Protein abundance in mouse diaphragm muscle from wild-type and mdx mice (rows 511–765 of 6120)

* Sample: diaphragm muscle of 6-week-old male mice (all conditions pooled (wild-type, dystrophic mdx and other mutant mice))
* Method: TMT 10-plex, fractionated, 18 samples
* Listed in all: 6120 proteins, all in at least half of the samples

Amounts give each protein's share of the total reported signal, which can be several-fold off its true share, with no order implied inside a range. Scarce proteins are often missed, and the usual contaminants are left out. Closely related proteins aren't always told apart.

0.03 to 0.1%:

| symbol | protein name |
| --- | --- |
| Acss1 | Acetyl-coenzyme A synthetase 2-like, mitochondrial |
| Ahsg | Alpha-2-HS-glycoprotein |
| Akap9 | A-kinase anchor protein 9 |
| Ank3 | Ankyrin-3 |
| Anxa3 | Annexin A3 |
| Anxa4 | Annexin A4 |
| Arcn1 | Coatomer subunit delta |
| Arpc2 | Actin-related protein 2/3 complex subunit 2 |
| Aspn | Asporin |
| Atad3a | ATPase family AAA domain-containing protein 3A |
| Atic | Bifunctional purine biosynthesis protein ATIC |
| Atp5me | ATP synthase F(0) complex subunit e, mitochondrial |
| Bsg | Basigin |
| C1qbp | Complement component 1 Q subcomponent-binding protein, mitochondrial |
| Cacna1s | Voltage-dependent L-type calcium channel subunit alpha-1S |
| Capn2 | Calpain-2 catalytic subunit |
| Capza2 | F-actin-capping protein subunit alpha-2 |
| Cav1 | Caveolin-1 |
| Cavin4 | Caveolae-associated protein 4 |
| Cdc37 | Hsp90 co-chaperone Cdc37 |
| Cfh | Complement factor H |
| Cfl1 | Cofilin-1 |
| Chd4 | Chromodomain-helicase-DNA-binding protein 4 |
| Ckb | Creatine kinase B-type |
| Clybl | Citramalyl-CoA lyase, mitochondrial |
| Col15a1 | Collagen alpha-1(XV) chain |
| Cops4 | COP9 signalosome complex subunit 4 |
| Cse1l | Exportin-2 |
| Csrp3 | Cysteine and glycine-rich protein 3 |
| Ctnna1 | Catenin alpha-1 |
| Cttn | Src substrate cortactin |
| Cul2 | Cullin-2 |
| Cul5 | Cullin-5 |
| Dcn | Decorin |
| Dnaja4 | DnaJ homolog subfamily A member 4 |
| Dnajb4 | DnaJ homolog subfamily B member 4 |
| Dnm2 | Dynamin-2 |
| Ecpas | Proteasome adapter and scaffold protein ECM29 |
| Eef1d | Elongation factor 1-delta |
| Eif2s2 | Eukaryotic translation initiation factor 2 subunit 2 |
| Eif3b | Eukaryotic translation initiation factor 3 subunit B |
| Eif4b | Eukaryotic translation initiation factor 4B |
| Eif5b | Eukaryotic translation initiation factor 5B |
| Etf1 | Eukaryotic peptide chain release factor subunit 1 |
| Ezr | Ezrin |
| Fyco1 | FYVE and coiled-coil domain-containing protein 1 |
| Gars1 | Glycine--tRNA ligase |
| Gbe1 | 1,4-alpha-glucan-branching enzyme |
| Gcn1 | Stalled ribosome sensor GCN1 |
| Glg1 | Golgi apparatus protein 1 |
| Gsto1 | Glutathione S-transferase omega-1 |
| Hdgf | Hepatoma-derived growth factor |
| Hectd1 | E3 ubiquitin-protein ligase HECTD1 |
| Hnrnpa1 | Heterogeneous nuclear ribonucleoprotein A1 |
| Hnrnph2 | Heterogeneous nuclear ribonucleoprotein H2 |
| Hnrnpul2 | Heterogeneous nuclear ribonucleoprotein U-like protein 2 |
| Hook3 | Protein Hook homolog 3 |
| Hsdl2 | Hydroxysteroid dehydrogenase-like protein 2 |
| Hspa1a | Heat shock 70 kDa protein 1A |
| Huwe1 | E3 ubiquitin-protein ligase HUWE1 |
| Jph1 | Junctophilin-1 |
| Krt7 | Keratin, type II cytoskeletal 7 |
| Macrod1 | ADP-ribose glycohydrolase MACROD1 |
| Mcu | Calcium uniporter protein, mitochondrial |
| Mfn1 | Mitofusin-1 |
| Mrc1 | Macrophage mannose receptor 1 |
| Myl12b | Myosin regulatory light chain 12B |
| Mypn | Myopalladin |
| Naa15 | N-alpha-acetyltransferase 15, NatA auxiliary subunit |
| Nampt | Nicotinamide phosphoribosyltransferase |
| Nars1 | Asparagine--tRNA ligase, cytoplasmic |
| Ndufa12 | NADH dehydrogenase [ubiquinone] 1 alpha subcomplex subunit 12 |
| Ndufa5 | NADH dehydrogenase [ubiquinone] 1 alpha subcomplex subunit 5 |
| Ndufa6 | NADH dehydrogenase [ubiquinone] 1 alpha subcomplex subunit 6 |
| Ndufc2 | NADH dehydrogenase [ubiquinone] 1 subunit C2 |
| Ndufs7 | NADH dehydrogenase [ubiquinone] iron-sulfur protein 7, mitochondrial |
| Nedd4 | E3 ubiquitin-protein ligase NEDD4 |
| Npm1 | Nucleophosmin |
| Nsfl1c | NSFL1 cofactor p47 |
| Obsl1 | Obscurin-like protein 1 |
| Ogn | Mimecan |
| Oplah | 5-oxoprolinase |
| Pa2g4 | Proliferation-associated protein 2G4 |
| Pabpc1 | Polyadenylate-binding protein 1 |
| Pacsin2 | Protein kinase C and casein kinase substrate in neurons protein 2 |
| Pacsin3 | Protein kinase C and casein kinase II substrate protein 3 |
| Pcnt | Pericentrin |
| Pebp1 | Phosphatidylethanolamine-binding protein 1 |
| Pfn1 | Profilin-1 |
| Pgd | 6-phosphogluconate dehydrogenase, decarboxylating |
| Pgm5 | Phosphoglucomutase-like protein 5 |
| Pls3 | Plastin-3 |
| Por | NADPH--cytochrome P450 reductase |
| Ppa2 | Inorganic pyrophosphatase 2, mitochondrial |
| Ppib | Peptidyl-prolyl cis-trans isomerase B |
| Ppid | Peptidyl-prolyl cis-trans isomerase D |
| Ppp1r12a | Protein phosphatase 1 regulatory subunit 12A |
| Ppp2ca | Serine/threonine-protein phosphatase 2A catalytic subunit alpha isoform |
| Prdx3 | Thioredoxin-dependent peroxide reductase, mitochondrial |
| Prdx6 | Peroxiredoxin-6 |
| Prkaca | cAMP-dependent protein kinase catalytic subunit alpha |
| Prkar1a | cAMP-dependent protein kinase type I-alpha regulatory subunit |
| Psma1 | Proteasome subunit alpha type-1 |
| Psma6 | Proteasome subunit alpha type-6 |
| Psma7 | Proteasome subunit alpha type-7 |
| Psmc4 | 26S proteasome regulatory subunit 6B |
| Psmc6 | 26S proteasome regulatory subunit 10B |
| Rab1a | Ras-related protein Rab-1A |
| Rnh1 | Ribonuclease inhibitor |
| Rplp0 | Large ribosomal subunit protein uL10 |
| Rplp2 | Large ribosomal subunit protein P2 |
| Rps2 | Small ribosomal subunit protein uS5 |
| Rps6 | Small ribosomal subunit protein eS6 |
| Rtcb | RNA-splicing ligase RtcB homolog |
| Selenbp1 | Methanethiol oxidase |
| Septin11 | Septin-11 |
| Septin2 | Septin-2 |
| Sfpq | Splicing factor, proline- and glutamine-rich |
| Skp1 | S-phase kinase-associated protein 1 |
| Smtnl1 | Smoothelin-like protein 1 |
| Ssb | Lupus La protein homolog |
| Strap | Serine-threonine kinase receptor-associated protein |
| Suclg2 | Succinate--CoA ligase [GDP-forming] subunit beta, mitochondrial |
| Syncrip | Heterogeneous nuclear ribonucleoprotein Q |
| Tagln2 | Transgelin-2 |
| Tars1 | Threonine--tRNA ligase 1, cytoplasmic |
| Thop1 | Thimet oligopeptidase |
| Tjp1 | Tight junction protein 1 |
| Tpm4 | Tropomyosin alpha-4 chain |
| Twf2 | Twinfilin-2 |
| Usp15 | Ubiquitin carboxyl-terminal hydrolase 15 |
| Vapa | Vesicle-associated membrane protein-associated protein A |
| Vps35 | Vacuolar protein sorting-associated protein 35 |
| Wfs1 | Wolframin |
| Xpo1 | Exportin-1 |

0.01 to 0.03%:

| gene | protein name |
| --- | --- |
| Acot2 | Acyl-coenzyme A thioesterase 2, mitochondrial |
| Adh5 | Alcohol dehydrogenase class-3 |
| Ago2 | Protein argonaute-2 |
| Aldh1a1 | Aldehyde dehydrogenase 1A1 |
| Alpk3 | Alpha-protein kinase 3 |
| Anpep | Aminopeptidase N |
| Apobec2 | C->U-editing enzyme APOBEC-2 |
| Apool | MICOS complex subunit Mic27 |
| Arf5 | ADP-ribosylation factor 5 |
| Asph | Aspartyl/asparaginyl beta-hydroxylase |
| Atp2b1 | Plasma membrane calcium-transporting ATPase 1 |
| Bcam | Basal cell adhesion molecule |
| Bgn | Biglycan |
| C5 | Complement C5 |
| Ca2 | Carbonic anhydrase 2 |
| Camk2b | Calcium/calmodulin-dependent protein kinase type II subunit beta |
| Cars1 | Cysteine--tRNA ligase, cytoplasmic |
| Cct6a | T-complex protein 1 subunit zeta |
| Cisd1 | CDGSH iron-sulfur domain-containing protein 1 |
| Clpx | ATP-dependent clpX-like chaperone, mitochondrial |
| Cmbl | Carboxymethylenebutenolidase homolog |
| Col6a5 | Collagen alpha-5(VI) chain |
| Coq5 | 2-methoxy-6-polyprenyl-1,4-benzoquinol methylase, mitochondrial |
| Coq9 | Ubiquinone biosynthesis protein COQ9, mitochondrial |
| Cul1 | Cullin-1 |
| Cul3 | Cullin-3 |
| Cyb5r3 | NADH-cytochrome b5 reductase 3 |
| Dbi | Acyl-CoA-binding protein |
| Ddx17 | Probable ATP-dependent RNA helicase DDX17 |
| Ddx39b | Spliceosome RNA helicase Ddx39b |
| Ddx5 | Probable ATP-dependent RNA helicase DDX5 |
| Dhx9 | ATP-dependent RNA helicase A |
| Dnaja2 | DnaJ homolog subfamily A member 2 |
| Dstn | Destrin |
| Ech1 | Delta(3,5)-Delta(2,4)-dienoyl-CoA isomerase, mitochondrial |
| Eif2s1 | Eukaryotic translation initiation factor 2 subunit 1 |
| Eif4g2 | Eukaryotic translation initiation factor 4 gamma 2 |
| Eif4g3 | Eukaryotic translation initiation factor 4 gamma 3 |
| Erap1 | Endoplasmic reticulum aminopeptidase 1 |
| Erc1 | ELKS/Rab6-interacting/CAST family member 1 |
| Esyt1 | Extended synaptotagmin-1 |
| FAM120A | Constitutive coactivator of PPAR-gamma-like protein 1 |
| Fus | RNA-binding protein FUS |
| Ganab | Neutral alpha-glucosidase AB |
| Glod4 | Glyoxalase domain-containing protein 4 |
| Glrx3 | Glutaredoxin-3 |
| Gmps | GMP synthase [glutamine-hydrolyzing] |
| Gnai2 | Guanine nucleotide-binding protein G(i) subunit alpha-2 |
| Gstk1 | Glutathione S-transferase kappa 1 |
| Gstm5 | Glutathione S-transferase Mu 5 |
| H1-3 | Histone H1.3 |
| Hmgn5 | High mobility group nucleosome-binding domain-containing protein 5 |
| Hmox2 | Heme oxygenase 2 |
| Hnrnpl | Heterogeneous nuclear ribonucleoprotein L |
| Hspb6 | Heat shock protein beta-6 |
| Hspb7 | Heat shock protein beta-7 |
| Hyou1 | Hypoxia up-regulated protein 1 |
| Itga7 | Integrin alpha-7 |
| Itih1 | Inter-alpha-trypsin inhibitor heavy chain H1 |
| Itih4 | Inter alpha-trypsin inhibitor, heavy chain 4 |
| Khsrp | Far upstream element-binding protein 2 |
| Klc1 | Kinesin light chain 1 |
| Lman1 | Protein ERGIC-53 |
| Lmod3 | Leiomodin-3 |
| Mapk1 | Mitogen-activated protein kinase 1 |
| Me1 | NADP-dependent malic enzyme |
| Ndufa8 | NADH dehydrogenase [ubiquinone] 1 alpha subcomplex subunit 8 |
| Ndufab1 | Acyl carrier protein, mitochondrial |
| Ndufb5 | NADH dehydrogenase [ubiquinone] 1 beta subcomplex subunit 5, mitochondrial |
| Ndufb9 | NADH dehydrogenase [ubiquinone] 1 beta subcomplex subunit 9 |
| Nucb1 | Nucleobindin-1 |
| Nudc | Nuclear migration protein nudC |
| Paics | Bifunctional phosphoribosylaminoimidazole carboxylase/phosphoribosylaminoimidazole succinocarboxamide synthetase |
| Parp1 | Poly [ADP-ribose] polymerase 1 |
| Pdia6 | Protein disulfide-isomerase A6 |
| Pdk2 | [Pyruvate dehydrogenase (acetyl-transferring)] kinase isozyme 2, mitochondrial |
| Pdpr | Pyruvate dehydrogenase phosphatase regulatory subunit, mitochondrial |
| Phka1 | Phosphorylase b kinase regulatory subunit alpha, skeletal muscle isoform |
| Plaa | Phospholipase A-2-activating protein |
| Pmpca | Mitochondrial-processing peptidase subunit alpha |
| Prkar2a | cAMP-dependent protein kinase type II-alpha regulatory subunit |
| Prrc2c | Protein PRRC2C |
| Psma3 | Proteasome subunit alpha type-3 |
| Psma4 | Proteasome subunit alpha type-4 |
| Psma5 | Proteasome subunit alpha type-5 |
| Psmd12 | 26S proteasome non-ATPase regulatory subunit 12 |
| Psmd6 | 26S proteasome non-ATPase regulatory subunit 6 |
| Psme1 | Proteasome activator complex subunit 1 |
| Qars1 | Glutamine--tRNA ligase |
| Rab7a | Ras-related protein Rab-7a |
| Rcsd1 | CapZ-interacting protein |
| Rpl17 | Large ribosomal subunit protein uL22 |
| Rpl3 | Large ribosomal subunit protein uL3 |
| Rpl6 | Large ribosomal subunit protein eL6 |
| Rps10 | Small ribosomal subunit protein eS10 |
| Rps8 | Small ribosomal subunit protein eS8 |
| Safb | Scaffold attachment factor B1 |
| Sars1 | Serine--tRNA ligase, cytoplasmic |
| Scp2 | Sterol carrier protein 2 |
| Sec23a | Protein transport protein Sec23A |
| Serpina3n | Serine protease inhibitor A3N |
| Sf3b1 | Splicing factor 3B subunit 1 |
| Sh3bgr | SH3 domain-binding glutamic acid-rich protein |
| Slc25a11 | Mitochondrial 2-oxoglutarate/malate carrier protein |
| Slc25a5 | ADP/ATP translocase 2 |
| Snx2 | Sorting nexin-2 |
| Snx5 | Sorting nexin-5 |
| Srrt | Serrate RNA effector molecule homolog |
| Sun2 | SUN domain-containing protein 2 |
| Tacc2 | Transforming acidic coiled-coil-containing protein 2 |
| Tagln | Transgelin |
| Tfam | Transcription factor A, mitochondrial |
| Tmod4 | Tropomodulin-4 |
| Tnks1bp1 | 182 kDa tankyrase-1-binding protein |
| Tnnt2 | Troponin T, cardiac muscle |
| Top2b | DNA topoisomerase 2-beta |
| Tppp3 | Tubulin polymerization-promoting protein family member 3 |
| Ube3a | Ubiquitin-protein ligase E3A |
| Vapb | Vesicle-associated membrane protein-associated protein B |
| Ywhah | 14-3-3 protein eta |